Homo sapiens A0A1U9X7R2 – Guanine nucleotide-binding protein-like 1

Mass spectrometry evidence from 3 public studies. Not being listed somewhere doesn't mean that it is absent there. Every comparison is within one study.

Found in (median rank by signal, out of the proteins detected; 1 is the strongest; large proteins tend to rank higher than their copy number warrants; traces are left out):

gingival fibroblasts (Homo sapiens with Human alphaherpesvirus 1)	no. 1600 of 5200 (1 study)
T24 cells	no. 1900 of 5700 (1 study)
coronary artery smooth muscle cells	no. 2400 of 3800 (1 study)